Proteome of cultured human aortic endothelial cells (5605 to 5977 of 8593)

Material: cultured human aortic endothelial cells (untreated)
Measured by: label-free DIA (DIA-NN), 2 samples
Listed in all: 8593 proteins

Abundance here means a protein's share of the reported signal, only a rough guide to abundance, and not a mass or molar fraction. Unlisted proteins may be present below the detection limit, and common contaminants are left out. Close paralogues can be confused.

gene	accession	description	abundance (ppm)	found in
TMEM120A	Q9BXJ8	Transmembrane protein 120A	8.9	2/2
HMGN5	P82970	High mobility group nucleosome-binding domain-containing protein 5	8.9	2/2
SMAD5	Q99717	Mothers against decapentaplegic homolog 5	8.9	2/2
ANKRD13A	Q8IZ07	Ankyrin repeat domain-containing protein 13A	8.9	2/2
ELAVL2	Q12926	ELAV-like protein 2	8.9	2/2
MGRN1	O60291	E3 ubiquitin-protein ligase MGRN1	8.9	2/2
SNX11	Q9Y5W9	Sorting nexin-11	8.9	2/2
GMEB2	Q9UKD1	Glucocorticoid modulatory element-binding protein 2	8.9	2/2
LRIF1	Q5T3J3	Ligand-dependent nuclear receptor-interacting factor 1	8.9	2/2
TRPT1	Q86TN4	tRNA 2'-phosphotransferase 1	8.8	2/2
GTF2H1	P32780	General transcription factor IIH subunit 1	8.8	2/2
BRAF	P15056	Serine/threonine-protein kinase B-raf	8.8	2/2
SLC30A6	Q6NXT4	Zinc transporter 6	8.8	2/2
MFSD5	Q6N075	Molybdate-anion transporter	8.8	2/2
CDK16	Q00536	Cyclin-dependent kinase 16	8.8	2/2
TAF4	O00268	Transcription initiation factor TFIID subunit 4	8.8	2/2
POLR3B	Q9NW08	DNA-directed RNA polymerase III subunit RPC2	8.8	2/2
RBM45	Q8IUH3	RNA-binding protein 45	8.8	2/2
TNFAIP3	P21580	Tumor necrosis factor alpha-induced protein 3	8.8	2/2
TANK	Q92844	TRAF family member-associated NF-kappa-B activator	8.8	2/2
MED8	Q96G25	Mediator of RNA polymerase II transcription subunit 8	8.8	2/2
ACADS	P16219	Short-chain specific acyl-CoA dehydrogenase, mitochondrial	8.8	2/2
BPHL	Q86WA6	Serine hydrolase BPHL	8.8	2/2
POLG2	Q9UHN1	DNA polymerase subunit gamma-2	8.8	2/2
HSCB	Q8IWL3	Iron-sulfur cluster co-chaperone protein HscB	8.8	2/2
KBTBD2	Q8IY47	Kelch repeat and BTB domain-containing protein 2	8.8	2/2
TRAM2	Q15035	Translocating chain-associated membrane protein 2	8.8	2/2
MTMR14	Q8NCE2	Phosphatidylinositol-3,5-bisphosphate 3-phosphatase MTMR14	8.8	2/2
HSD17B7	P56937	3-keto-steroid reductase/17-beta-hydroxysteroid dehydrogenase 7	8.8	2/2
TDRD3	Q9H7E2	Tudor domain-containing protein 3	8.8	2/2
MAP3K4	Q9Y6R4	Mitogen-activated protein kinase kinase kinase 4	8.7	2/2
RNF7	Q9UBF6	RING-box protein 2	8.7	2/2
CTDSP1	Q9GZU7	Carboxy-terminal domain RNA polymerase II polypeptide A small phosphatase 1	8.7	2/2
ERCC6	Q03468	DNA excision repair protein ERCC-6	8.7	2/2
RAB31	Q13636	Ras-related protein Rab-31	8.7	2/2
PMF1	Q6P1K2	Polyamine-modulated factor 1	8.7	2/2
PTP4A2	Q12974	Protein tyrosine phosphatase type IVA 2	8.7	2/2
PLK1	P53350	Serine/threonine-protein kinase PLK1	8.7	2/2
ORMDL2	Q53FV1	ORM1-like protein 2	8.7	2/2
WBP4	O75554	WW domain-binding protein 4	8.7	2/2
PXDC1	Q5TGL8	PX domain-containing protein 1	8.7	2/2
KDM5B	Q9UGL1	Lysine-specific demethylase 5B	8.7	2/2
C19orf12	Q9NSK7	Protein C19orf12	8.7	2/2
LRRC32	Q14392	Transforming growth factor beta activator LRRC32	8.7	2/2
WDR45B	Q5MNZ6	WD repeat domain phosphoinositide-interacting protein 3	8.7	2/2
UBR2	Q8IWV8	E3 ubiquitin-protein ligase UBR2	8.7	2/2
ZSWIM8	A7E2V4	Zinc finger SWIM domain-containing protein 8	8.7	2/2
SHARPIN	Q9H0F6	Sharpin	8.7	2/2
YRDC	Q86U90	Threonylcarbamoyl-AMP synthase	8.7	2/2
PHKA2	P46019	Phosphorylase b kinase regulatory subunit alpha, liver isoform	8.7	2/2
CCNA2	P20248	Cyclin-A2	8.7	2/2
PLEKHG2	Q9H7P9	Pleckstrin homology domain-containing family G member 2	8.7	2/2
ASDURF	L0R819	ASNSD1 upstream open reading frame protein	8.6	2/2
ATP11A	P98196	Phospholipid-transporting ATPase IH	8.6	2/2
JUND	P17535	Transcription factor JunD	8.6	2/2
MTMR1	Q13613	Phosphatidylinositol-3-phosphate phosphatase MTMR1	8.6	2/2
MGME1	Q9BQP7	Mitochondrial genome maintenance exonuclease 1	8.6	2/2
TEP1	Q99973	Telomerase protein component 1	8.6	2/2
GGA2	Q9UJY4	ADP-ribosylation factor-binding protein GGA2	8.6	2/2
TIMM17B	O60830	Mitochondrial import inner membrane translocase subunit Tim17-B	8.6	2/2
TBC1D10A	Q9BXI6	TBC1 domain family member 10A	8.6	2/2
CA5B	Q9Y2D0	Carbonic anhydrase 5B, mitochondrial	8.6	2/2
TNFRSF1A	P19438	Tumor necrosis factor receptor superfamily member 1A	8.6	2/2
AGPAT1	Q99943	1-acyl-sn-glycerol-3-phosphate acyltransferase alpha	8.6	2/2
SEPTIN4	O43236	Septin-4	8.6	1/2
PHF3	Q92576	PHD finger protein 3	8.6	2/2
DGCR6L	Q9BY27	Protein DGCR6L	8.6	2/2
KYAT1	Q16773	Kynurenine--oxoglutarate transaminase 1	8.6	2/2
TRAF7	Q6Q0C0	E3 ubiquitin-protein ligase TRAF7	8.6	2/2
ELF1	P32519	ETS-related transcription factor Elf-1	8.6	2/2
TASOR	Q9UK61	Protein TASOR	8.6	2/2
MTFP1	Q9UDX5	Mitochondrial fission process protein 1	8.6	2/2
SMARCAL1	Q9NZC9	SWI/SNF-related matrix-associated actin-dependent regulator of chromatin subfamily A-like protein 1	8.6	2/2
GLUL	P15104	Glutamine synthetase	8.5	2/2
GMIP	Q9P107	GEM-interacting protein	8.5	2/2
OXR1	Q8N573	Oxidation resistance protein 1	8.5	2/2
NME4	O00746	Nucleoside diphosphate kinase, mitochondrial	8.5	2/2
CTDNEP1	O95476	CTD nuclear envelope phosphatase 1	8.5	2/2
TCTN3	Q6NUS6	Tectonic-3	8.5	2/2
HDAC3	O15379	Histone deacetylase 3	8.5	2/2
VEZT	Q9HBM0	Vezatin	8.5	2/2
CLEC2B	Q92478	C-type lectin domain family 2 member B	8.5	2/2
APH1A	Q96BI3	Gamma-secretase subunit APH-1A	8.5	2/2
USP3	Q9Y6I4	Ubiquitin carboxyl-terminal hydrolase 3	8.5	2/2
SLC1A1	P43005	Excitatory amino acid transporter 3	8.5	2/2
RNF25	Q96BH1	E3 ubiquitin-protein ligase RNF25	8.5	2/2
BSCL2	Q96G97	Seipin	8.5	2/2
IFT25	Q9Y547	Intraflagellar transport protein 25 homolog	8.5	2/2
CDC42EP5	Q6NZY7	Cdc42 effector protein 5	8.5	2/2
ZC2HC1A	Q96GY0	Zinc finger C2HC domain-containing protein 1A	8.5	2/2
NEPRO	Q6NW34	Nucleolus and neural progenitor protein	8.5	2/2
WASF3	Q9UPY6	Actin-binding protein WASF3	8.5	2/2
TRIM16	O95361	Tripartite motif-containing protein 16	8.5	2/2
SETD1A	O15047	Histone-lysine N-methyltransferase SETD1A	8.5	2/2
GFOD2	Q3B7J2	Glucose-fructose oxidoreductase domain-containing protein 2	8.5	2/2
CDS2	O95674	Phosphatidate cytidylyltransferase 2	8.5	2/2
TMEM131	Q92545	Transmembrane protein 131	8.5	2/2
BCHE	P06276	Cholinesterase	8.5	1/2
SYF2	O95926	Pre-mRNA-splicing factor SYF2	8.5	2/2
VWA8	A3KMH1	von Willebrand factor A domain-containing protein 8	8.5	2/2
TUBGCP5	Q96RT8	Gamma-tubulin complex component 5	8.5	2/2
ORC2	Q13416	Origin recognition complex subunit 2	8.5	2/2
HMGN2	P05204	Non-histone chromosomal protein HMG-17	8.5	2/2
CUEDC2	Q9H467	CUE domain-containing protein 2	8.4	2/2
UBAC1	Q9BSL1	Ubiquitin-associated domain-containing protein 1	8.4	2/2
CCDC127	Q96BQ5	Coiled-coil domain-containing protein 127	8.4	2/2
PTPRD	P23468	Receptor-type tyrosine-protein phosphatase delta	8.4	2/2
NDOR1	Q9UHB4	NADPH-dependent diflavin oxidoreductase 1	8.4	2/2
PRPF39	Q86UA1	Pre-mRNA-processing factor 39	8.4	2/2
BCL2L12	Q9HB09	Bcl-2-like protein 12	8.4	2/2
NOTCH2	Q04721	Neurogenic locus notch homolog protein 2	8.4	2/2
FRMD6	Q96NE9	FERM domain-containing protein 6	8.4	2/2
ARL10	Q8N8L6	ADP-ribosylation factor-like protein 10	8.4	2/2
COPRS	Q9NQ92	Coordinator of PRMT5 and differentiation stimulator	8.4	2/2
DLEC1	Q9Y238	Deleted in lung and esophageal cancer protein 1	8.4	2/2
ARHGAP10	A1A4S6	Rho GTPase-activating protein 10	8.4	2/2
LRRC14	Q15048	Leucine-rich repeat-containing protein 14	8.4	2/2
DCAF6	Q58WW2	DDB1- and CUL4-associated factor 6	8.4	2/2
TAF5	Q15542	Transcription initiation factor TFIID subunit 5	8.4	2/2
VASH1	Q7L8A9	Tubulinyl-Tyr carboxypeptidase 1	8.4	2/2
ACVR1	Q04771	Activin receptor type-1	8.4	2/2
PAM	P19021	Peptidyl-glycine alpha-amidating monooxygenase	8.4	2/2
GPSM3	Q9Y4H4	G-protein-signaling modulator 3	8.4	2/2
ANKMY2	Q8IV38	Ankyrin repeat and MYND domain-containing protein 2	8.4	2/2
UTP11	Q9Y3A2	Probable U3 small nucleolar RNA-associated protein 11	8.4	2/2
DPAGT1	Q9H3H5	UDP-N-acetylglucosamine--dolichyl-phosphate N-acetylglucosaminephosphotransferase	8.4	2/2
COMTD1	Q86VU5	Catechol O-methyltransferase domain-containing protein 1	8.4	2/2
RARS2	Q5T160	Probable arginine--tRNA ligase, mitochondrial	8.4	2/2
ZMYND11	Q15326	Zinc finger MYND domain-containing protein 11	8.4	2/2
ACBD5	Q5T8D3	Acyl-CoA-binding domain-containing protein 5	8.4	2/2
PRIM1	P49642	DNA primase small subunit	8.4	2/2
SLC25A52/SLC25A51	Q3SY17	Mitochondrial nicotinamide adenine dinucleotide transporter SLC25A52	8.3	2/2
NME6	O75414	Nucleoside diphosphate kinase 6	8.3	2/2
DMAC2L	Q99766	ATP synthase subunit s, mitochondrial	8.3	2/2
HEATR5B	Q9P2D3	HEAT repeat-containing protein 5B	8.3	2/2
MICU2	Q8IYU8	Calcium uptake protein 2, mitochondrial	8.3	2/2
BCAR3	O75815	Breast cancer anti-estrogen resistance protein 3	8.3	2/2
VARS2	Q5ST30	Valine--tRNA ligase, mitochondrial	8.3	2/2
IQSEC1	Q6DN90	IQ motif and SEC7 domain-containing protein 1	8.3	2/2
GORASP1	Q9BQQ3	Golgi reassembly-stacking protein 1	8.3	2/2
VCAM1	P19320	Vascular cell adhesion protein 1	8.3	2/2
C5orf24	Q7Z6I8	UPF0461 protein C5orf24	8.3	2/2
PKD2	Q13563	Polycystin-2	8.3	2/2
SLC26A11	Q86WA9	Sodium-independent sulfate anion transporter	8.3	2/2
NLRX1	Q86UT6	NLR family member X1	8.3	2/2
TAF8	Q7Z7C8	Transcription initiation factor TFIID subunit 8	8.3	2/2
XYLT2	Q9H1B5	Xylosyltransferase 2	8.3	2/2
DAB2IP	Q5VWQ8	Disabled homolog 2-interacting protein	8.3	2/2
BRD1	O95696	Bromodomain-containing protein 1	8.3	2/2
FAM168A	Q92567	Protein FAM168A	8.3	2/2
AKT2	P31751	RAC-beta serine/threonine-protein kinase	8.3	2/2
ACD	Q96AP0	Adrenocortical dysplasia protein homolog	8.3	2/2
CES2	O00748	Cocaine esterase	8.3	2/2
CENPT	Q96BT3	Centromere protein T	8.3	2/2
WRAP53	Q9BUR4	Telomerase Cajal body protein 1	8.3	2/2
TSPAN15	O95858	Tetraspanin-15	8.3	2/2
PRAG1	Q86YV5	Inactive tyrosine-protein kinase PRAG1	8.3	2/2
NOM1	Q5C9Z4	Nucleolar MIF4G domain-containing protein 1	8.3	2/2
ZCCHC17	Q9NP64	Zinc finger CCHC domain-containing protein 17	8.3	2/2
C2CD2	Q9Y426	C2 domain-containing protein 2	8.3	2/2
ACP6	Q9NPH0	Lysophosphatidic acid phosphatase type 6	8.3	2/2
TMEM41B	Q5BJD5	Transmembrane protein 41B	8.3	2/2
PISD	Q9UG56	Phosphatidylserine decarboxylase proenzyme, mitochondrial	8.3	2/2
PNMA1	Q8ND90	Paraneoplastic antigen Ma1	8.3	2/2
ZNF618	Q5T7W0	Zinc finger protein 618	8.2	2/2
TTC5	Q8N0Z6	Tetratricopeptide repeat protein 5	8.2	2/2
PDGFA	P04085	Platelet-derived growth factor subunit A	8.2	2/2
PI4KB	Q9UBF8	Phosphatidylinositol 4-kinase beta	8.2	2/2
FAM133B	Q5BKY9	Protein FAM133B	8.2	2/2
MCOLN1	Q9GZU1	Mucolipin-1	8.2	2/2
NUP42	O15504	Nucleoporin NUP42	8.2	2/2
NLRP1	Q9C000	NACHT, LRR and PYD domains-containing protein 1	8.2	2/2
TRIM11	Q96F44	E3 ubiquitin-protein ligase TRIM11	8.2	2/2
SMG7	Q92540	Nonsense-mediated mRNA decay factor SMG7	8.2	2/2
PGS1	Q32NB8	CDP-diacylglycerol--glycerol-3-phosphate 3-phosphatidyltransferase, mitochondrial	8.2	2/2
ANAPC2	Q9UJX6	Anaphase-promoting complex subunit 2	8.2	2/2
FOXC1	Q12948	Forkhead box protein C1	8.2	2/2
CLEC3B	P05452	Tetranectin	8.2	2/2
CD34	P28906	Hematopoietic progenitor cell antigen CD34	8.2	2/2
TPX2	Q9ULW0	Targeting protein for Xklp2	8.2	2/2
RHBDD2	Q6NTF9	Rhomboid domain-containing protein 2	8.2	2/2
TRMT10A	Q8TBZ6	tRNA methyltransferase 10 homolog A	8.2	2/2
ABHD17B	Q5VST6	Alpha/beta hydrolase domain-containing protein 17B	8.2	2/2
PLCD1	P51178	1-phosphatidylinositol 4,5-bisphosphate phosphodiesterase delta-1	8.2	2/2
RPS6KB2	Q9UBS0	Ribosomal protein S6 kinase beta-2	8.1	2/2
EARS2	Q5JPH6	Nondiscriminating glutamyl-tRNA synthetase EARS2, mitochondrial	8.1	2/2
PPP3CB	P16298	Serine/threonine-protein phosphatase 2B catalytic subunit beta isoform	8.1	2/2
TTC17	Q96AE7	Tetratricopeptide repeat protein 17	8.1	2/2
ITPKC	Q96DU7	Inositol-trisphosphate 3-kinase C	8.1	2/2
MED12	Q93074	Mediator of RNA polymerase II transcription subunit 12	8.1	2/2
XYLB	O75191	Xylulose kinase	8.1	2/2
VANGL1	Q8TAA9	Vang-like protein 1	8.1	2/2
GINS1	Q14691	DNA replication complex GINS protein PSF1	8.1	2/2
C2orf76	Q3KRA6	UPF0538 protein C2orf76	8.1	2/2
EHBP1	Q8NDI1	EH domain-binding protein 1	8.1	2/2
PIP5K1A	Q99755	Phosphatidylinositol 4-phosphate 5-kinase type-1 alpha	8.1	2/2
HSP90AA4P	Q58FG1	Putative heat shock protein HSP 90-alpha A4	8.1	2/2
MTERF4	Q7Z6M4	Transcription termination factor 4, mitochondrial	8.1	2/2
RCE1	Q9Y256	CAAX prenyl protease 2	8.1	2/2
THAP11	Q96EK4	THAP domain-containing protein 11	8.1	2/2
CEP43	O95684	Centrosomal protein 43	8.1	2/2
PRMT9	Q6P2P2	Protein arginine N-methyltransferase 9	8	2/2
NAAA	Q02083	N-acylethanolamine-hydrolyzing acid amidase	8	2/2
PCIF1	Q9H4Z3	mRNA (2'-O-methyladenosine-N(6)-)-methyltransferase	8	2/2
TRMT61B	Q9BVS5	tRNA (adenine(58)-N(1))-methyltransferase, mitochondrial	8	2/2
GPRC5A	Q8NFJ5	Retinoic acid-induced protein 3	8	2/2
OSBPL1A	Q9BXW6	Oxysterol-binding protein-related protein 1	8	2/2
ARSL	P51690	Arylsulfatase L	8	2/2
BCKDHB	P21953	2-oxoisovalerate dehydrogenase subunit beta, mitochondrial	8	2/2
TK1	P04183	Thymidine kinase, cytosolic	8	2/2
GDPD5	Q8WTR4	Glycerophosphodiester phosphodiesterase domain-containing protein 5	8	2/2
ARHGAP5	Q13017	Rho GTPase-activating protein 5	8	2/2
ETNK1	Q9HBU6	Ethanolamine kinase 1	8	2/2
MILR1	Q7Z6M3	Allergin-1	8	2/2
NFYA	P23511	Nuclear transcription factor Y subunit alpha	8	2/2
OSBPL6	Q9BZF3	Oxysterol-binding protein-related protein 6	8	2/2
ZFYVE9	O95405	Zinc finger FYVE domain-containing protein 9	8	2/2
MLST8	Q9BVC4	Target of rapamycin complex subunit LST8	8	2/2
SCARA3	Q6AZY7	Scavenger receptor class A member 3	8	2/2
CCDC51	Q96ER9	Mitochondrial potassium channel	8	2/2
ZBTB10	Q96DT7	Zinc finger and BTB domain-containing protein 10	8	2/2
ATG4A	Q8WYN0	Cysteine protease ATG4A	8	2/2
NDEL1	Q9GZM8	Nuclear distribution protein nudE-like 1	8	2/2
SAMD4B	Q5PRF9	Protein Smaug homolog 2	7.9	2/2
SNX33	Q8WV41	Sorting nexin-33	7.9	2/2
C9orf78	Q9NZ63	Splicing factor C9orf78	7.9	2/2
PRKCI	P41743	Protein kinase C iota type	7.9	2/2
ABCB10	Q9NRK6	ATP-binding cassette sub-family B member 10, mitochondrial	7.9	2/2
TM7SF2	O76062	Delta(14)-sterol reductase TM7SF2	7.9	2/2
POM121	Q96HA1	Nuclear envelope pore membrane protein POM 121	7.9	2/2
MARF1	Q9Y4F3	Meiosis regulator and mRNA stability factor 1	7.9	2/2
D2HGDH	Q8N465	D-2-hydroxyglutarate dehydrogenase, mitochondrial	7.9	2/2
SEMA3F	Q13275	Semaphorin-3F	7.9	2/2
SLBP	Q14493	Histone RNA hairpin-binding protein	7.9	2/2
TANGO2	Q6ICL3	Transport and Golgi organization protein 2 homolog	7.9	2/2
NCKIPSD	Q9NZQ3	NCK-interacting protein with SH3 domain	7.9	2/2
URGCP	Q8TCY9	Up-regulator of cell proliferation	7.9	2/2
SPIRE1	Q08AE8	Protein spire homolog 1	7.9	2/2
MYORG	Q6NSJ0	Myogenesis-regulating glycosidase	7.9	2/2
TTL	Q8NG68	Tubulin--tyrosine ligase	7.9	2/2
FAM171A1	Q5VUB5	Protein FAM171A1	7.9	2/2
CAPN5	O15484	Calpain-5	7.9	2/2
CTCF	P49711	Transcriptional repressor CTCF	7.9	2/2
FDX2	Q6P4F2	Ferredoxin-2, mitochondrial	7.9	2/2
CNEP1R1	Q8N9A8	Nuclear envelope phosphatase-regulatory subunit 1	7.9	2/2
MDC1	Q14676	Mediator of DNA damage checkpoint protein 1	7.9	2/2
HECTD4	Q9Y4D8	Probable E3 ubiquitin-protein ligase HECTD4	7.9	2/2
NDUFAF1	Q9Y375	Complex I intermediate-associated protein 30, mitochondrial	7.9	2/2
DPH1	Q9BZG8	2-(3-amino-3-carboxypropyl)histidine synthase subunit 1	7.8	2/2
NADK	O95544	NAD kinase	7.8	2/2
ARSK	Q6UWY0	Arylsulfatase K	7.8	2/2
BCL3	P20749	B-cell lymphoma 3 protein	7.8	2/2
TMEM132A	Q24JP5	Transmembrane protein 132A	7.8	2/2
PRKAG2	Q9UGJ0	5'-AMP-activated protein kinase subunit gamma-2	7.8	2/2
ZDHHC20	Q5W0Z9	Palmitoyltransferase ZDHHC20	7.8	2/2
PLEKHG5	O94827	Pleckstrin homology domain-containing family G member 5	7.8	2/2
MED16	Q9Y2X0	Mediator of RNA polymerase II transcription subunit 16	7.8	2/2
DLG5	Q8TDM6	Disks large homolog 5	7.8	2/2
PIGO	Q8TEQ8	GPI ethanolamine phosphate transferase 3, catalytic subunit	7.8	2/2
ZNF800	Q2TB10	Zinc finger protein 800	7.8	2/2
MED22	Q15528	Mediator of RNA polymerase II transcription subunit 22	7.8	2/2
PDCD2	Q16342	Programmed cell death protein 2	7.8	2/2
TOMM20	Q15388	Mitochondrial import receptor subunit TOM20 homolog	7.8	2/2
MTCL1	Q9Y4B5	Microtubule cross-linking factor 1	7.8	2/2
L2HGDH	Q9H9P8	L-2-hydroxyglutarate dehydrogenase, mitochondrial	7.7	2/2
SLC26A2	P50443	Sulfate transporter	7.7	2/2
CASP2	P42575	Caspase-2	7.7	2/2
CNOT6	Q9ULM6	CCR4-NOT transcription complex subunit 6	7.7	2/2
MANEA	Q5SRI9	Glycoprotein endo-alpha-1,2-mannosidase	7.7	2/2
TM2D3	Q9BRN9	TM2 domain-containing protein 3	7.7	2/2
DDA1	Q9BW61	DET1- and DDB1-associated protein 1	7.7	2/2
KATNA1	O75449	Katanin p60 ATPase-containing subunit A1	7.7	2/2
CRYBG3	Q68DQ2	Very large A-kinase anchor protein	7.7	2/2
SLC9A6	Q92581	Sodium/hydrogen exchanger 6	7.7	2/2
FBXO42	Q6P3S6	F-box only protein 42	7.7	2/2
FURIN	P09958	Furin	7.7	2/2
DMAP1	Q9NPF5	DNA methyltransferase 1-associated protein 1	7.7	2/2
SENP1	Q9P0U3	Sentrin-specific protease 1	7.7	2/2
MMP15	P51511	Matrix metalloproteinase-15	7.7	2/2
PRR14	Q9BWN1	Proline-rich protein 14	7.7	2/2
POLR3D	P05423	DNA-directed RNA polymerase III subunit RPC4	7.7	2/2
PRIM2	P49643	DNA primase large subunit	7.7	2/2
CENPC	Q03188	Centromere protein C	7.6	2/2
STX17	P56962	Syntaxin-17	7.6	2/2
SUPT7L	O94864	STAGA complex 65 subunit gamma	7.6	2/2
PLSCR1	O15162	Phospholipid scramblase 1	7.6	2/2
LDLRAP1	Q5SW96	Low density lipoprotein receptor adapter protein 1	7.6	2/2
BAG1	Q99933	BAG family molecular chaperone regulator 1	7.6	2/2
ADARB1	P78563	Double-stranded RNA-specific editase 1	7.6	2/2
MYRIP	Q8NFW9	Rab effector MyRIP	7.6	2/2
FCSK	Q8N0W3	L-fucose kinase	7.6	2/2
PTPMT1	Q8WUK0	Phosphatidylglycerophosphatase and protein-tyrosine phosphatase 1	7.6	2/2
SSBP3	Q9BWW4	Single-stranded DNA-binding protein 3	7.6	2/2
MAD2L1BP	Q15013	MAD2L1-binding protein	7.6	2/2
GATA6	Q92908	Transcription factor GATA-6	7.6	2/2
GTPBP6	O43824	Putative GTP-binding protein 6	7.6	2/2
NHLRC3	Q5JS37	NHL repeat-containing protein 3	7.6	2/2
SNX15	Q9NRS6	Sorting nexin-15	7.6	2/2
CCM2L	Q9NUG4	Cerebral cavernous malformations 2 protein-like	7.6	2/2
CHAC2	Q8WUX2	Glutathione-specific gamma-glutamylcyclotransferase 2	7.6	2/2
AKAP10	O43572	A-kinase anchor protein 10, mitochondrial	7.6	2/2
RALGPS2	Q86X27	Ras-specific guanine nucleotide-releasing factor RalGPS2	7.6	2/2
APPL2	Q8NEU8	DCC-interacting protein 13-beta	7.6	2/2
TBC1D2	Q9BYX2	TBC1 domain family member 2A	7.6	2/2
THEM4	Q5T1C6	Acyl-coenzyme A thioesterase THEM4	7.6	2/2
ASPM	Q8IZT6	Abnormal spindle-like microcephaly-associated protein	7.6	2/2
RBMXL1	Q96E39	RNA binding motif protein, X-linked-like-1	7.6	2/2
REXO4	Q9GZR2	RNA exonuclease 4	7.5	2/2
MKNK1	Q9BUB5	MAP kinase-interacting serine/threonine-protein kinase 1	7.5	2/2
TTC3	P53804	E3 ubiquitin-protein ligase TTC3	7.5	2/2
EPG5	Q9HCE0	Ectopic P granules protein 5 homolog	7.5	2/2
PLEKHA1	Q9HB21	Pleckstrin homology domain-containing family A member 1	7.5	2/2
EDEM2	Q9BV94	ER degradation-enhancing alpha-mannosidase-like protein 2	7.5	2/2
IL4R	P24394	Interleukin-4 receptor subunit alpha	7.5	2/2
TYW5	A2RUC4	tRNA wybutosine-synthesizing protein 5	7.5	2/2
AAR2	Q9Y312	Protein AAR2 homolog	7.5	2/2
ABHD5	Q8WTS1	1-acylglycerol-3-phosphate O-acyltransferase ABHD5	7.5	2/2
MTCL2	O94964	Microtubule cross-linking factor 2	7.5	2/2
TAF6L	Q9Y6J9	TAF6-like RNA polymerase II p300/CBP-associated factor-associated factor 65 kDa subunit 6L	7.5	2/2
RUFY3	Q7L099	Protein RUFY3	7.5	2/2
BLOC1S5	Q8TDH9	Biogenesis of lysosome-related organelles complex 1 subunit 5	7.5	2/2
PCDHGB7	Q9Y5F8	Protocadherin gamma-B7	7.5	2/2
KLHL22	Q53GT1	Kelch-like protein 22	7.5	2/2
TRPC4AP	Q8TEL6	Short transient receptor potential channel 4-associated protein	7.5	2/2
FBXW9	Q5XUX1	F-box/WD repeat-containing protein 9	7.5	2/2
KATNB1	Q9BVA0	Katanin p80 WD40 repeat-containing subunit B1	7.5	2/2
HNMT	P50135	Histamine N-methyltransferase	7.5	2/2
GFOD1	Q9NXC2	Glucose-fructose oxidoreductase domain-containing protein 1	7.5	2/2
CCND2	P30279	G1/S-specific cyclin-D2	7.5	2/2
POMGNT2	Q8NAT1	Protein O-linked-mannose beta-1,4-N-acetylglucosaminyltransferase 2	7.5	2/2
MON1A	Q86VX9	Vacuolar fusion protein MON1 homolog A	7.5	2/2
LRRC41	Q15345	Leucine-rich repeat-containing protein 41	7.5	2/2
F2R	P25116	Proteinase-activated receptor 1	7.4	2/2
RBPMS2/RBPMS	Q6ZRY4	RNA-binding protein with multiple splicing 2	7.4	2/2
SAP130	Q9H0E3	Histone deacetylase complex subunit SAP130	7.4	2/2
MED6	O75586	Mediator of RNA polymerase II transcription subunit 6	7.4	2/2
TMEM128	Q5BJH2	Transmembrane protein 128	7.4	2/2
ADGRG6	Q86SQ4	Adhesion G-protein coupled receptor G6	7.4	1/2
FBXO28	Q9NVF7	F-box only protein 28	7.4	2/2
RNF113A	O15541	E3 ubiquitin-protein ligase RNF113A	7.4	2/2
UBE2S	Q16763	Ubiquitin-conjugating enzyme E2 S	7.4	2/2
GIGYF1	O75420	GRB10-interacting GYF protein 1	7.4	2/2
ATG2B	Q96BY7	Autophagy-related protein 2 homolog B	7.4	2/2
CTNNBIP1	Q9NSA3	Beta-catenin-interacting protein 1	7.4	2/2
ALG13	Q9NP73	UDP-N-acetylglucosamine transferase subunit ALG13	7.4	2/2
MID1	O15344	E3 ubiquitin-protein ligase Midline-1	7.4	2/2
PPDPF	Q9H3Y8	Pancreatic progenitor cell differentiation and proliferation factor	7.4	2/2
GEMIN7	Q9H840	Gem-associated protein 7	7.4	2/2
WDR59	Q6PJI9	GATOR2 complex protein WDR59	7.4	2/2
C2orf49	Q9BVC5	Ashwin	7.4	2/2
UNC13B	O14795	Protein unc-13 homolog B	7.4	2/2
MUL1	Q969V5	Mitochondrial ubiquitin ligase activator of NFKB 1	7.4	2/2
IFT122	Q9HBG6	Intraflagellar transport protein 122 homolog	7.4	2/2
COX11	Q9Y6N1	Cytochrome c oxidase assembly protein COX11, mitochondrial	7.4	2/2
ALKBH1	Q13686	Nucleic acid dioxygenase ALKBH1	7.4	2/2
SLC23A2	Q9UGH3	Solute carrier family 23 member 2	7.4	2/2
MEGF6	O75095	Multiple epidermal growth factor-like domains protein 6	7.4	2/2
MED21	Q13503	Mediator of RNA polymerase II transcription subunit 21	7.4	2/2
SOX7	Q9BT81	Transcription factor SOX-7	7.4	2/2
PRKD1	Q15139	Serine/threonine-protein kinase D1	7.4	2/2
PRDM2	Q13029	PR domain zinc finger protein 2	7.4	2/2
ANKRD54	Q6NXT1	Ankyrin repeat domain-containing protein 54	7.4	2/2
TPST1	O60507	Protein-tyrosine sulfotransferase 1	7.4	2/2
EMC9	Q9Y3B6	ER membrane protein complex subunit 9	7.4	2/2
WDR7	Q9Y4E6	WD repeat-containing protein 7	7.4	2/2
TDRD7	Q8NHU6	Tudor domain-containing protein 7	7.4	2/2
AGTRAP	Q6RW13	Type-1 angiotensin II receptor-associated protein	7.4	2/2
SUZ12	Q15022	Polycomb protein SUZ12	7.3	2/2
DICER1	Q9UPY3	Endoribonuclease Dicer	7.3	2/2
WIPI1	Q5MNZ9	WD repeat domain phosphoinositide-interacting protein 1	7.3	2/2
ARFRP1	Q13795	ADP-ribosylation factor-related protein 1	7.3	2/2
ZBTB7A	O95365	Zinc finger and BTB domain-containing protein 7A	7.3	2/2
CHEK2	O96017	Serine/threonine-protein kinase Chk2	7.3	2/2